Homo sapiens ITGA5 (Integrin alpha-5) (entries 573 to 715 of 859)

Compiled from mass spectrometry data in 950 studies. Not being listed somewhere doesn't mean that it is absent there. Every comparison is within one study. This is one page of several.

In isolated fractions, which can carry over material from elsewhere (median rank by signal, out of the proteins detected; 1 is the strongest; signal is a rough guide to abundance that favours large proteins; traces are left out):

- fibroblasts, organelles (Homo sapiens with Murine respirovirus)  #680 of 6700 (1 study)
- lung adenocarcinoma cell lines, membranes  #390 of 2200 (1 study)
- fibroblasts, nucleus (Homo sapiens with Murine respirovirus)  #720 of 6600 (1 study)
- BxPC-3 cells, extracellular vesicles (Homo sapiens with Rattus norvegicus)  #280 of 960 (1 study)
- appendix, lysosome-enriched fraction  #450 of 2100 (1 study)
- HEK293T cells, extracellular vesicles  #480 of 2300 (4 studies, 360 to 560)
- SHEP21N cells, membranes  #570 of 3200 (1 study)
- glioblastoma cells, mitochondria-associated membranes  #890 of 7500 (1 study)
- rhabdomyosarcoma cells, membranes  #700 of 4500 (1 study)
- PANC-1 cells, culture medium  #470 of 2000 (2 studies, 280 to 660)
- blood plasma, extracellular vesicles  #490 of 2100 (2 studies, 410 to 560)
- brain microvascular endothelial cells, extracellular vesicles  #500 of 2200 (2 studies, 420 to 580)
- breast fibroblasts, extracellular vesicles  #470 of 1900 (1 study)
- virions (Human betaherpesvirus 5 with Homo sapiens)  #520 of 2300 (2 studies, 510 to 540)
- RPMI 8226 cells, cell surface  #600 of 2900 (2 studies, 440 to 760)
- fibroblasts, nucleus  #910 of 6600 (1 study)
- SK-N-AS cells, plasma membrane  #740 of 4400 (1 study)
- engineered vascular tissue, ECM-enriched extract (guanidine)  #1000 of 7800 (1 study)
- trophectoderm stem cells, nanovesicles  #520 of 2100 (1 study)
- IMR-90 cells, insoluble fraction  #980 of 7300 (1 study)
- ARPE-19 cells, late endosomes  #560 of 2400 (1 study)
- fibroblasts, organelles  #940 of 6700 (1 study)
- Expi293F cells, extracellular vesicles  #640 of 2900 (1 study)
- LAPC-4 cells, extracellular vesicles  #900 of 5600 (1 study)
- HUVEC, culture medium  #710 of 3100 (1 study)
- MOLM-13 cells, mitochondria  #590 of 2100 (1 study)
- glomerulus, cellular fraction  #610 of 2300 (1 study)
- ASC52telo cells, extracellular vesicles  #780 of 3700 (1 study)
- adipocytes, mitochondria  #590 of 2000 (1 study)
- K562 cells, mitochondria  #750 of 3100 (1 study)
- pancreatic cancer cell lines, cell surface  #820 of 3600 (1 study)
- MDA-MB-231 cells, membranes  #930 of 4300 (1 study)
- blood plasma, depleted of abundant proteins  #940 of 3900 (2 studies, 750 to 1100)
- virions (Zaire ebolavirus with Homo sapiens)  #940 of 3300 (1 study)
- cerebral cortex, microvessels  #1300 of 6100 (1 study)
- Jurkat cells, extracellular vesicles  #1300 of 4600 (1 study)
- foreskin fibroblasts, nucleus  #1300 of 4500 (1 study)
- metastatic melanoma tissue, extracellular vesicles  #1800 of 6000 (1 study)

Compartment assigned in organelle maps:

- plasma membrane  Flp-In 293 cells, MRC-5 cells, fibroblasts, HFFF2 cells, U2OS cells, HCC827 cells, HEK293 cells, SGBS preadipocytes, THP-1 cells, A549 cells

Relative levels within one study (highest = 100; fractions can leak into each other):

- autonomic ganglia cancer cell lines 100, central nervous system cancer cell lines 80, thyroid cancer cells 75, bone cancer cell lines 67, down to large intestine cancer cell lines 10
- HBMEC/ciB cells plasma membrane 100, hCMEC/D3 cells plasma membrane 67, HBMEC/ciB cells crude membranes 56, hCMEC/D3 cells crude membranes 34
- BT-549 cells 100, HCC70 cells 56, HCC1937 cells 33, HCC1187 cells 32, down to SK-BR-3 cells 17
- HCC38 cells 100, MDA-MB-157 cells 81, SUM149PT cells 54, BT-20 cells 54, down to HCC1419 cells 29
- BT-549 cells 100, MDA-MB-231 cells 84, HCC1937 cells 56, HCC2157 cells 23, down to HCC1599 cells 17
- liver sinusoidal endothelial cells 100, hepatic stellate cells 88, Kupffer cells 7, hepatocytes 5
- foreskin fibroblasts 100, embryoid bodies 34, induced pluripotent stem cells 16
- foreskin fibroblasts 100, embryoid bodies 45, embryonic stem cells 39
- foreskin fibroblasts 100, embryoid bodies 37, embryonic stem cells 31
- ECRF24 cells 100, Caki-2 cells 11, Caki-1 cells 11, A-498 cells 6, down to ACHN cells 5
- TOM-1 cells cell surface 100, SUP-B15 cells cell surface 36, BV-173 cells cell surface 19, SEM cells cell surface 18, down to EBV B lymphoblastoid cells cell surface 1
- Kasumi-1 cells 100, OCI-AML3 cells 93, THP-1 cells 80, MOLM-13 cells 70, down to SET-2 cells 1
- SUP-B15 cells 100, LC4-1 cells 90, RPMI-8402 cells 77, MHH-CALL-2 cells 73, down to TANOUE cells 10
- KYSE-270 cells 100, SU.86.86 cells 43, COR-L24 cells 31
- foreskin fibroblasts 100
- Caco-2 cells membranes 100, PNT2 cells membranes 65
- HUVEC 100, iPSC-derived endothelial cells 30, induced pluripotent stem cells 2
- fractions of trophectoderm stem cells: extracellular vesicles 100, nanovesicles 9, whole 6
- SK-N-AS cells 100, Jurkat cells 24, CAL-33 cells 21, HEK293T cells 19
- stromal vascular fraction 100, white adipose tissue 59, adipocytes 24
- RPE1 cells 100, U2OS cells 19, HCT116 cells 9, HEK293T cells 4
- SNU-387 cells 100, PLC/PRF/5 cells 95, HLF cells 82, HLE cells 77, down to HuH-1 cells 13
- NCI-H1975 cells 100, SK-MEL-147 cells 81, LPS141 cells 77, K562 cells 68, down to MCF7 cells 10
- SW1990 cells 100, HPAC cells 34, PANC-1 cells 24, MIA PaCa-2 cells 17
- SNU-387 cells 100, PLC/PRF/5 cells 97, HLF cells 83, HLE cells 78, down to HuH-1 cells 13
- NCI-H1975 cells culture medium 100, NCI-H23 cells culture medium 51, NCI-H1437 cells culture medium 23
- GIN28 cells membranes 100, GIN8 cells membranes 96, GIN31 cells membranes 65, astrocytes membranes 43
- A2780 cells 100, ES-2 cells 65, JHOC-5 cells 53, IGROV1 cells 47, down to NIH:OVCAR-3 cells 15
- fractions of neural stem cells: nucleus 100, whole 58, cytosol 45

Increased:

- BRAF-inhibitor-resistant A375R vs parental A375, both DMSO-treated, in BRAF-inhibitor-resistant human A375R melanoma cells selected with PLX4032 vs human A375 melanoma cells: 1.7x (n=4)
- MDM2 knockout vs non-targeting control, both infected with SARS-CoV-2, in human A549 lung adenocarcinoma cells expressing ACE2 and H2B-mRFP, infected with SARS-CoV-2: 1.5x (n=4)
- dexamethasone (1 µM, 48 h) vs untreated, in human A549 lung adenocarcinoma cells: 3x (n=4)
- 3D culture vs 2D adherent culture, control shGFP cells, in human A673 Ewing sarcoma cells: 1.4x (n=3)
- doxycycline-induced EWSR1-FLI1 knockdown vs untreated, in human A673 Ewing sarcoma cells with doxycycline-inducible EWSR1-FLI1 shRNA: 1.5x (n=3)
- LPS (24 h) vs untreated, in differentiated polarized monolayers of human ARPE-19 cells: 1.3x (n=3)
- osteogenic induction for 14 days vs growth medium (day 0), mock control cells, in human ASC/TERT1 adipose-derived mesenchymal stem cells carrying an empty vector: 2.8x (n=3)
- 24 h after induction vs uninduced, both DMSO vehicle, in chromatin fraction of human BLaER1 cells: 2x (n=3)
- adipogenic differentiation (14 days) vs undifferentiated, in human bone marrow-derived mesenchymal stromal cells expanded in culture: 2.7x (n=5)
- 100 µM morphine (24 h) vs untreated, in extracellular vesicles released by primary human brain microvascular endothelial cells grown in culture: 1.7x (n=3)
- ancestral SARS-CoV-2 (7 days) vs UV-inactivated ancestral virus, in human Calu-3 lung adenocarcinoma cells: 1.4x (n=3)
- ancestral SARS-CoV-2 (7 days) vs not infected, in human Calu-3 lung adenocarcinoma cells: 1.4x (n=3)
- alpha variant SARS-CoV-2 (7 days) vs not infected, in human Calu-3 lung adenocarcinoma cells: 1.4x (n=3)
- day 25 vs day 0 of differentiation, in human cerebral organoids derived from stem cells: 1.7x (n=4)
- differentiated cells vs stem cells, in differentiated epithelial cells of human colon organoids grown in vitro vs stem cells of human colon organoids grown in vitro: 2.6x (n=3)
- colorectal cancer vs adenoma, in colorectal carcinoma tissue vs colorectal adenoma tissue: 2x (n=30)
- 1% O2 vs 20% O2 for 7 days, in primary human coronary artery endothelial cells cultured for 7 days: 1.8x (n=5)
- FBL knockdown vs scrambled control, 96 h, in cultured human cells: 1.4x (n=3)
- STM METTL3 inhibitor vs DMSO, in cultured human cells: 1.6x (n=4)
- LIN28B siRNA vs non-targeting control siRNA, in human Daoy medulloblastoma cells: 1.7x (n=3)
- doxycycline-induced anti-PRSS35 shRNA vs anti-PRSS35 shRNA without doxycycline (DMSO), in extracellular matrix purified from cultured human dermal fibroblasts with inducible shRNA, treated with sorbitol: 1.7x (n=3)
- embryoid bodies vs iPSCs, in embryoid bodies differentiated from human hi12 iPSCs vs human hi12 induced pluripotent stem cells: 1.8x (n=3)
- 5 µM FRB44 vs untreated, in patient-derived GNS166 glioma stem cells cultured as adherent neural stem cell cultures: 1.8x (n=4)
- 5 µM FRB56 vs untreated, in patient-derived GNS166 glioma stem cells cultured as adherent neural stem cell cultures: 1.5x (n=4)
- gefitinib-resistant HCC827/GR vs parental HCC827, in human HCC827 lung adenocarcinoma cells: 3.6x (n=3)
- TGFB1 (10 ng/mL, 48 h) vs untreated, in human HCCLM3 hepatocellular carcinoma cells: 3x (n=3)
- CSC-enriched spheroids in serum-free 3D culture vs adherent parental cells in serum-containing medium, in human HCT116 colorectal cancer cells: 1.9x (n=3)
- COX6B1 knockout vs wild type, in human HEK293 cells: 1.8x (n=3)
- ATP5F1B knockout vs wild type, in human HEK293 cells: 2.2x (n=3)
- SDHA knockout vs control, in human HEK293 cells: 1.7x (n=3)
- chronic heat stress 39 °C for 4 days vs 37 °C, Hsp90β knockout, in human HEK293T cells: 1.7x (n=3)
- DMAC1 knockout vs wild type, in human HEK293T cells: 2.1x (n=3)
- NDUFA8 knockout vs wild type, in human HEK293T cells: 1.7x (n=3)
- NDUFAF4 knockout vs wild type, in human HEK293T cells: 1.8x (n=3)
- NDUFB3 knockout vs wild type, in human HEK293T cells: 1.5x (n=3)
- 10 µM tebufenpyrad vs DMSO, 24 h, in differentiated human HepaRG liver cells: 2.9x (n=3)
- HCMV infection (48 h) vs mock, in wild-type cells, in human HFF-1 foreskin fibroblasts: 1.6x (n=4)
- HCMV infection (72 h) vs mock, in wild-type cells, in human HFF-1 foreskin fibroblasts: 1.6x (n=4)
- HCMV infection (48 h) vs mock, in ZAP knockout cells, in human HFF-1 foreskin fibroblasts: 1.7x (n=4)
- HCMV infection (72 h) vs mock, in ZAP knockout cells, in human HFF-1 foreskin fibroblasts: 1.6x (n=4)
- RSL3 vs vehicle (DMSO), in human HT-1080 fibrosarcoma cells: 1.4x (n=3)
- induced hepatocytes vs iPSCs, both control, in induced hepatocytes differentiated from human iPSCs in culture vs human induced pluripotent stem cells: 8.3x (n=5)
- ATG12 knockout vs wild type, in day-12 induced neurons derived from human H9 embryonic stem cells: 1.8x (n=3)
- pro-fibrotic conditions (no bFGF, higher seeding density) vs control (bFGF), in decellularized extracellular matrix deposited by iPSC-derived cardiac fibroblasts: 2.7x (n=3)
- iPSC-derived endothelial cells (day 21) vs undifferentiated iPSCs, in human iPSC-derived endothelial cells vs human induced pluripotent stem cells: 14x (n=3)
- passage 0 vs day 17 of differentiation, in human induced pluripotent stem cells differentiated into keratinocytes in culture: 1.7x (n=5)
- day 4 of differentiation vs day 0 iPSCs, in human Ff-I01 iPSCs differentiated into hepatocyte-like cells in 2D culture: 3.9x (n=2)
- day 7 of differentiation vs day 0 iPSCs, in human Ff-I01 iPSCs differentiated into hepatocyte-like cells in 2D culture: 4.9x (n=3)
- day 9 of differentiation vs day 0 iPSCs, in human Ff-I01 iPSCs differentiated into hepatocyte-like cells in 2D culture: 5.5x (n=3)
- day 11 of differentiation vs day 0 iPSCs, in human Ff-I01 iPSCs differentiated into hepatocyte-like cells in 2D culture: 4.6x (n=3); this study has 3 more such comparisons
- pitavastatin (24 h) vs DMSO, in BRAF-inhibitor resistant cells, in human K029A melanoma cells: 1.7x (n=3)
- chronic BRAF-inhibitor resistant vs parental, both DMSO-treated, in human K029A melanoma cells: 2.6x (n=3)
- MYLIP knockdown vs non-targeting control, in lysosomes isolated by Lyso-IP from human K562 CRISPRi cells (total lysosomal extract): 1.3x (n=3)
- ATP6V1E1 knockdown vs non-targeting control, in lysosomes isolated by Lyso-IP from human K562 CRISPRi cells (total lysosomal extract): 1.9x (n=3)
- LNCaP prostate cancer cells vs benign RWPE-1 cells, both in MEM, in human LNCaP prostate cancer cells vs human RWPE-1 benign prostate epithelial cells: 2.4x (n=3)
- M1 macrophages vs monocytes, in monocyte-derived myeloid cells from healthy human blood donors vs monocytes from healthy human blood donors: 3.3x (n=3)
- M2 macrophages vs monocytes, in monocyte-derived myeloid cells from healthy human blood donors vs monocytes from healthy human blood donors: 3.3x (n=3)
- TGF-β1 (10 days) vs untreated, in human MCF10A cells: 2x (n=2)
- FGF2 (24 h) vs control, in human MCF-7 breast cancer cells: quantified only in FGF2 24 h (n=3)
- FGF4 (24 h) vs control, in human MCF-7 breast cancer cells: quantified only in FGF4 24 h (n=3)
- palbociclib (7 days) vs DMSO, in serum-containing medium, in human MDA-MB-231 breast cancer cells: 1.9x (n=2)
- palbociclib (7 days) vs DMSO, serum-free medium for the last 24 h, in human MDA-MB-231 breast cancer cells: 1.4x (n=3)
- radioresistant vs parental (radiosensitive), in human MDA-MB-231 triple-negative breast cancer cells: 1.8x (n=3)
- MMP15 siRNA vs control siRNA, in conditioned medium of human MIA PaCa-2 cells: 2x (n=3)
- TGF-beta (24 h) vs unstimulated, in human NCI-H1975 lung carcinoma cells: 3.3x (n=3)
- pancreatic ductal adenocarcinoma vs normal, in formalin-fixed paraffin-embedded pancreas tissue from people: 7.7x (n=9)
- pancreatoblastoma vs acinar cell carcinoma, in formalin-fixed paraffin-embedded pancreas tissue from people: 3.6x (n=10)
- PC3 prostate cancer cells vs benign RWPE-1 cells, both in MEM, in human PC3 prostate cancer cells vs human RWPE-1 benign prostate epithelial cells: 2.2x (n=3)
- signet ring carcinoma cells vs non-cancerous epithelial cells, in laser-microdissected cells from formalin-fixed prostate tissue of a patient with signet ring cell carcinoma: 3.6x (n=3)
- doxycycline-induced EWSR1-FLI1 knockdown vs untreated, in human RD-ES Ewing sarcoma cells with doxycycline-inducible EWSR1-FLI1 shRNA: 1.7x (n=3)
- 12 h after enzymatic dissociation vs undissociated monolayer, in human induced pluripotent stem cell-derived retinal pigment epithelium monolayers: 2x (n=3)
- 48 h after enzymatic dissociation vs undissociated monolayer, in human induced pluripotent stem cell-derived retinal pigment epithelium monolayers: 2.2x (n=3)
- vemurafenib-resistant vs vemurafenib-sensitive parental cells, in human RKO colon carcinoma cells: 1.5x (n=7)
- palbociclib 6 days vs 2 days, in human RPE1 cells arrested in G1 with palbociclib: 1.4x (n=3)
- palbociclib alone (enlarged) vs palbociclib plus Torin1 for 6 days, in human RPE1 cells arrested in G1 with palbociclib: 1.5x (n=3)